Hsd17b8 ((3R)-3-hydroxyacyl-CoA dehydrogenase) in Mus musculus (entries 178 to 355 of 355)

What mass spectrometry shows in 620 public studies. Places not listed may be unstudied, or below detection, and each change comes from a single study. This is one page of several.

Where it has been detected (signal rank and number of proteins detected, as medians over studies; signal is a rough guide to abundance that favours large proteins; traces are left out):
  osteoclasts [#2100 of 3400 (1 study)]
  activated B cells [#3300 of 7800 (2 studies, 3200 to 3300)]
  small intestine [#2900 of 6000 (2 studies, 2400 to 3300)]
  CGR8 cells [#2900 of 6000 (1 study)]
  KP-1 cells [#2200 of 3600 (1 study)]
  LM3 cells [#2800 of 5800 (1 study)]
  blood progenitor cells [#3500 of 8300 (1 study)]
  peritoneal exudate cells [#2600 of 4700 (1 study)]
  nucleus pulposus [#2500 of 4300 (1 study)]
  embryonic fibroblasts [#3200 of 6700 (11 studies, middle half 2300 to 3900)]
  cortical neurons [#3000 of 5800 (4 studies, 2500 to 3300)]
  fibroblasts [#3500 of 7900 (1 study)]
  embryonic stem cells [#3000 of 5600 (4 studies, 2100 to 3500)]
  skin fibroblasts [#2900 of 5400 (1 study)]
  B16 cells [#3000 of 5600 (1 study)]
  cytotoxic T cells [#3300 of 6800 (3 studies, 2700 to 3600)]
  spleen T cells [#2300 of 3300 (1 study)]
  mesangial cells [#2400 of 3500 (1 study)]
  lung tumor [#2900 of 5000 (2 studies, 2800 to 2900)]
  leukemia stem cells [#3200 of 6100 (2 studies, 2300 to 4100)]
  spermatocytes [#3500 of 7000 (1 study)]
  lung neutrophils [#2700 of 4200 (1 study)]
  cultured hippocampal neurons [#2800 of 4400 (1 study)]
  KPK cells [#2500 of 3700 (1 study)]
  AML cells [#3100 of 5600 (1 study)]
  spermatogonia [#3300 of 5900 (2 studies, 2000 to 4500)]
  small cell lung cancer cells [#3200 of 5700 (1 study)]
  LLC cells [#3200 of 5500 (1 study)]
  prefrontal cortex [#3300 of 5600 (4 studies, 2700 to 3800)]
  lymph node T cells [#3700 of 7000 (1 study)]
  peritoneal mast cells [#3000 of 4700 (1 study)]
  NSC-34 cells [#3600 of 6300 (1 study)]
  cortical astrocytes [#3600 of 6500 (1 study)]
  mast cells [#3700 of 6600 (1 study)]
  Th17 cells [#3100 of 4600 (2 studies, 2000 to 4200)]
  activated splenocytes [#3300 of 5000 (1 study)]
  primary myoblasts [#3300 of 5000 (2 studies, 2900 to 3700)]
  NIH-3T3 cells [#3300 of 4900 (3 studies, 2600 to 3400)]
  Th2 cells [#4100 of 7200 (1 study)]
  tenocytes [#3900 of 6200 (1 study)]
  T cells [#4100 of 6800 (2 studies, 3500 to 4600)]
  iKras PDAC cells [#3600 of 5100 (1 study)]
  forearm bone [#4000 of 6400 (1 study)]
  mammary xenograft tumor (Homo sapiens with Mus musculus) [#4600 of 8100 (1 study)]
  anterior presomitic mesoderm [#4600 of 7800 (1 study)]
  posterior presomitic mesoderm [#4600 of 7800 (1 study)]
  N9 microglia [#4200 of 6300 (1 study)]
  pelvis [#4100 of 6100 (1 study)]
  somites [#4700 of 7800 (1 study)]
  pancreatic cancer cells [#4500 of 7100 (1 study)]
  Neuro-2a cells [#4700 of 6900 (3 studies, 2400 to 5000)]
  Hepa 1-6 cells [#5000 of 7800 (1 study)]
  lung fibroblasts [#4800 of 7100 (1 study)]

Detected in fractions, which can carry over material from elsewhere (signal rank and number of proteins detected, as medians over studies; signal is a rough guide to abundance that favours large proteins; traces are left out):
  kidney tubular epithelial cells, mitochondria [#230 of 1400 (1 study)]
  liver, extracellular vesicles [#240 of 1400 (1 study)]
  liver, mitochondria [#280 of 1800 (8 studies, middle half 250 to 350)]
  brown adipocytes, mitochondria [#410 of 3200 (1 study)]
  brown adipose tissue, mitochondria [#250 of 1100 (7 studies, 110 to 430)]
  liver, cytoplasm [#640 of 6600 (1 study)]
  heart, mitochondria [#240 of 890 (9 studies, middle half 200 to 240)]
  liver, nuclear extract [#640 of 6500 (1 study)]
  kidney, mitochondria [#270 of 1100 (2 studies, 200 to 350)]
  skeletal muscle, mitochondria [#260 of 1000 (1 study)]
  heart, membranes [#630 of 3800 (2 studies, 620 to 640)]
  heart, decellularized extracellular matrix [#580 of 2600 (1 study)]
  kidney, nuclear extract [#1100 of 7200 (1 study)]
  liver, membranes [#740 of 3500 (1 study)]
  heart left ventricle, soluble fraction [#820 of 3800 (1 study)]
  liver, extracellular matrix [#720 of 2800 (1 study)]
  retina, membranes [#880 of 4200 (1 study)]
  mesothelial cells, membranes [#1100 of 6000 (1 study)]
  bone marrow, membranes [#1600 of 8500 (1 study)]
  brain microvessels, microvascular fragments [#1700 of 9100 (1 study)]
  hippocampus, synaptosomes [#1300 of 5000 (3 studies, 740 to 1600)]
  gonadal white adipocytes, culture medium [#1800 of 6900 (1 study)]
  cerebral cortex, synaptosomes [#2100 of 8100 (1 study)]

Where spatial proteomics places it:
  mitochondrion [cortical neurons, liver, E14TG2a cells, RAW264.7 cells]

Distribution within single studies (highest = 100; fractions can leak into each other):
  right ventricle 100, left ventricle 87, right atrium 37, left atrium 30
  podocytes 100, mesangial cells 50, glomerular endothelial cells 32
  spleen 100, cerebellum 70, telencephalon 54, kidney 53, down to skeletal muscle 25
  liver 100, kidney 79, brain 31
  kidney 100, lung 37, spleen 21, thymus 12
  microglia 100, cultured microglia 69, BV-2 cells 37
  liver 100, kidney 90, brain 31
  heart 100, liver 61, gonadal adipose tissue 35, skeletal muscle 33, down to small intestine 7
  fractions of neural stem cells: nucleus 100, whole 76, cytosol 49
  fractions of 4T1 cells: blebbisomes 100, 2800 g pellet 67, large extracellular vesicles 25, motile vesicles 18, down to small extracellular vesicles 4

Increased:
  rapamycin vs no rapamycin, both with anti-IgM + anti-CD40 + IL-4 [primary B cells from mouse lymph nodes, activated in culture]: 1.6× (n=3)
  blastocyst vs full-grown oocyte [blastocysts from C57BL/6J female x PWK/PhJ male mice, cultured in vitro from 8-cell embryos vs full-grown oocytes of C57BL/6J female mice]: quantified only in Blastocyst (n=2)
  4 weeks vs 1 week of age [brain of C57BL/6J mice]: 1.8× (n=9)
  DSS colitis day 80 vs healthy [decellularized extracellular matrix of colon from mice]: 4.6× (n=5)
  CYLD-deficient vs wild-type, day 3 of reprogramming [mouse embryonic fibroblasts and early iPSC colonies during reprogramming with Yamanaka factors]: 1.8× (n=3)
  CYLD-deficient vs wild-type, day 4 of reprogramming [mouse embryonic fibroblasts and early iPSC colonies during reprogramming with Yamanaka factors]: 1.5× (n=3)
  COX10 knockout vs wild type [gastrocnemius muscle of adult male mice]: 1.7× (n=3)
  day 4 neutrophils vs day 0 progenitors, control cells [neutrophils differentiated from mouse Hoxb8 cells for 4 days vs mouse Hoxb8 cell-derived progenitors, before differentiation]: 1.7× (n=3)
  LPS (12 h) vs untreated [immortalised bone marrow-derived macrophages (iBMDM) from mice, control sgRNA]: quantified only in WT LPS 12 h (n=4)
  differentiated enterocyte-like state (Wnt inhibition with IWP-2) vs crypt-like state (Wnt stimulation with CHIR99021) [mini-gut organoids grown from mouse Lgr5+ intestinal stem cells in Matrigel]: 1.7× (n=3)
  differentiated (Wnt inhibition, IWP-2) vs crypt-like (Wnt stimulation, CHIR99021) [mini-gut organoids grown in Matrigel from mouse Lgr5+ intestinal stem cells]: 1.7× (n=3)
  4 weeks vs 1 week of age [kidney of C57BL/6J mice]: 2.7× (n=10)
  NPLC0393 vs no NPLC0393, both with CCl4 [liver of male C57BL/6 mice]: 1.4× (n=3)
  IMT vs vehicle, both on a high-fat diet [liver tissue of adult male C57BL/6N mice on a high-fat diet]: 1.5× (n=3)
  4F mini-oocytes (day 21) vs in vivo fully grown oocytes [oocyte-like cells (mini-oocytes) induced in culture from mouse embryonic stem cells vs fully grown oocytes collected from ovaries of mice]: 1.7× (n=3)
  24 h 2D culture of primary hepatocytes vs whole liver [primary hepatocytes isolated from liver of adult male C57BL/6NTac mice and 2D-cultured vs liver of adult male C57BL/6NTac mice]: 3.1× (n=8)
  cold (5 °C) vs thermoneutral (30 °C), 3 weeks [subcutaneous white adipose tissue of male C57BL/6J mice]: 2.6× (n=5)

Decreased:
  LPS + IL-4 stimulation vs naive [primary B cells from mouse lymph nodes, activated in culture]: 1.7× (n=3)
  activated vs naive [primary B cells from mouse lymph nodes]: 3× (n=3)
  LPS and IL-4 (24 h) vs naive [CD19+ B cells sorted from lymph nodes of adult C57BL/6 mice]: 1.6× (n=3)
  TLR9 ligand added vs none, in wild-type B cells stimulated with anti-IgM and anti-CD40 [splenic CD23+ B cells from mice, purified and stimulated in vitro]: 1.3× (n=4)
  anti-CD40 + IL-4 (40 h) vs naive [B cells purified from lymph nodes of adult C57BL/6 mice]: 1.7× (n=3)
  anti-IgM (40 h) vs naive [B cells purified from lymph nodes of adult C57BL/6 mice]: 1.7× (n=3)
  anti-IgM + anti-CD40 (40 h) vs naive [B cells purified from lymph nodes of adult C57BL/6 mice]: 2.1× (n=3)
  anti-IgM + anti-CD40 + IL-4 (40 h) vs naive [B cells purified from lymph nodes of adult C57BL/6 mice]: 1.8× (n=3)
  anti-IgM + IL-4 (40 h) vs naive [B cells purified from lymph nodes of adult C57BL/6 mice]: 1.7× (n=3)
  cold (6 °C) for 7 days vs thermoneutrality (30 °C) [crude mitochondrial fraction from brown adipose tissue of adult mice]: 1.5× (n=3)
  high-fat diet vs normal chow diet [interscapular brown adipose tissue of mice]: 1.4× (n=4)
  CD3/CD28 activation for 48 h vs non-stimulated, empty vector [primary CD4+ T cells from mice transduced with an empty vector]: 1.6× (n=4)
  CD3/CD28 stimulation for 48 h vs not stimulated, Foxk1 knockout [CD8+ T cells from wild-type mice]: 2.6× (n=4)
  DSS colitis vs untreated [FFPE colon tissue of mice]: 1.9× (n=3)
  wild-type C. rodentium-attached cells (6 dpi) vs uninfected [EpCAM+ colonic epithelial cells sorted from distal colon of C57BL/6 mice]: 1.9× (n=3)
  CRM12 C. rodentium-attached cells (6 dpi) vs uninfected [EpCAM+ colonic epithelial cells sorted from distal colon of C57BL/6 mice]: 1.6× (n=3)
  Usp30 knockout vs wild type, IL-2 maintained [in vitro activated cytotoxic T lymphocytes from mouse, maintained in IL-2]: 4.3× (n=4)
  Usp30 knockout vs wild type, both restimulated with anti-CD3 for 4.5 h [in vitro activated cytotoxic T lymphocytes from mouse, maintained in IL-2]: 4× (n=4)
  Usp30 knockout vs wild type, both restimulated with anti-CD3 for 4.5 h plus cycloheximide [in vitro activated cytotoxic T lymphocytes from mouse, maintained in IL-2]: 5.2× (n=4)
  48 h of epiblast-like cell induction vs untreated [mouse embryonic stem cells (E14TG2a) differentiated towards epiblast-like cells]: 2.1× (n=4)
  serum/LIF steady state vs 2iL ground state [mouse E14Tg2a embryonic stem cells]: 2.9× (n=3)
  epiblast-like stem cells (72 h) vs 2iL ground state [mouse E14Tg2a embryonic stem cells]: 1.9× (n=3)
  2iL to serum/LIF for 3 days vs 2iL [mouse E14Tg2a embryonic stem cells]: 1.6× (n=3)
  8 weeks high-fat diet vs 8 weeks regular chow [epididymal visceral white adipose tissue of mice]: 4.9× (n=5)
  4 weeks high-fat diet then 4 weeks chow vs 8 weeks regular chow [epididymal visceral white adipose tissue of mice]: 5.3× (n=5)
  Bud23 knockout (Mck-Cre) vs Cre-negative littermate control [hearts of 26-day-old Bud23 fl/fl mice]: 1.6× (n=3)
  heterozygous Chchd10 mutant knock-in vs wild type [heart tissue of mice]: 1.4× (n=4)
  AAV wild-type Rbm20 vs PBS, in wild-type mice [hearts of mice]: 1.6× (n=4)
  LPS (24 h) vs untreated, in wild type cells [immortalized adult-derived mouse microglial (IMG) cells]: 1.6× (n=3)
  LPS (24 h) vs untreated, in Kdm5b knockout cells [immortalized adult-derived mouse microglial (IMG) cells]: 1.5× (n=3)
  LPS (6 h) vs untreated [immortalized mouse macrophages (wild type)]: 3× (n=3)
  LPS (24 h) vs untreated [immortalized mouse macrophages (wild type)]: 2.8× (n=3)
  LPS (6 h) vs untreated, in MARCKS knockout cells [immortalized mouse macrophages with CRISPR MARCKS knockout]: 2.9× (n=3)
  LPS (24 h) vs untreated, in MARCKS knockout cells [immortalized mouse macrophages with CRISPR MARCKS knockout]: 3.7× (n=3)
  high-fat diet-induced obesity vs chow-fed control [inguinal white adipose tissue of adult male C57BL/6J mice]: 1.7× (n=5)
  wild-type Citrobacter rodentium infection vs uninfected [intestinal epithelial cells isolated from the colon of mice]: 1.6× (n=2)
  unilateral ureteral obstruction vs sham operation [kidney of adult mice]: 18× (n=5)
  Fbxl4 knockout vs wild type [liver of 1-year-old mice]: 1.5× (n=3)
  CCl4 vs olive oil control [liver of male C57BL/6 mice]: 1.4× (n=3)
  hepatocyte Tsc1 knockout with RagA GTP vs wild type [livers of adult female mice after 24 h fasting]: 1.3× (n=4)
  IL-4 vs untreated [cultured primary mouse mast cells]: 2× (n=4)
  IgE and IL-4 vs untreated [cultured primary mouse mast cells]: 1.7× (n=4)
  IL-4 and IL-33 vs untreated [cultured primary mouse mast cells]: 2.1× (n=4)
  IgE, IL-4 and IL-33 vs untreated [cultured primary mouse mast cells]: 1.6× (n=4)
  24 h activation with anti-CD3/CD28 vs resting, young mice [naive CD4+ T cells purified from spleens of mice]: 1.5× (n=3)
  postnatal day 5 vs day 2 [oocytes isolated from mouse ovaries]: 2.2× (n=6)
  Pkp2 conditional knockout vs control [right ventricle of mice]: 1.7× (n=5)
  high-fat diet, L-NAME and chronic hypoxia vs standard chow diet [right ventricle of adult mice]: 1.6× (n=4)
  smooth muscle-specific LRP1 knockout vs wild type [superior mesenteric artery of 14-week-old mice]: quantified only in wild type (n=4)
  high-fat diet vs control diet [visceral white adipose tissue of adult male C57BL/6 mice]: 2× (n=6)
  high-fat diet in low responders vs control diet [visceral white adipose tissue of adult male C57BL/6 mice]: 1.7× (n=6)

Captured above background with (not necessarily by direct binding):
  UV cross-linked vs non-cross-linked, R6/2 model [RNA-bound peptides from brain cells of 12-week-old wild-type and R6/2 Huntington's disease model mice]: 18× (n=5)

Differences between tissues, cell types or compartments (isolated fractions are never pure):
  MoVes vs small EVs [extracellular vesicles from mouse 4T1 breast cancer cells]: 4.9× higher (n=3)
  abscess interface vs cortex, 10 days post infection [Mus musculus]: quantified only in Cortex 10 dpi (n=2)
  kidney vs brain [Mus musculus]: 2.5× higher (n=2)
  kidney vs brain [Mus musculus]: 2.9× higher (n=2)
  kidney vs liver, ZT4 [Mus musculus nuclear extract]: 1.9× lower (n=3)
  abscess vs cortex, 4 days post infection [Mus musculus]: quantified only in Cortex 4 dpi (n=3)
  abscess vs cortex, 10 days post infection [Mus musculus]: quantified only in Cortex 10 dpi (n=2)
  left atrium vs left ventricle [heart tissue of mice]: 2.6× lower (n=3)
  liver vs brain [Mus musculus]: 3.3× higher (n=2)
  pericentric heterochromatin vs whole nuclei, liver [Mus musculus liver]: quantified only in liver nuclei (n=3)
  liver vs brain [Mus musculus]: 3.2× higher (n=2)
  lung vs kidney [Mus musculus]: 2.9× lower (n=3)
  lung vs liver [Mus musculus membranes]: 5.4× lower (n=3)
  lung vs liver, ZT7 [Mus musculus nuclear extract]: 4.8× lower (n=3)
  lung vs liver, ZT10 [Mus musculus nuclear extract]: 9.2× lower (n=3)
  nucleus vs cytosol [mouse neural stem cells]: 2× higher (n=4)
  podocytes vs endothelial cells [Mus musculus]: 2.4× higher (n=5)
  outer nuclear layer vs photoreceptor segments, in control mice [Mus musculus]: 3.1× lower (n=6)
  right atrium vs right ventricle [heart tissue of mice]: 2.5× lower (n=3)
  telencephalon vs cerebellum [Mus musculus]: 1.3× lower (n=4)
  tendon vs muscle-tendon junction [soleus muscle of mice, dissected into parts]: 1.8× lower (n=4)
  thymus vs spleen [Mus musculus]: 1.9× lower (n=3)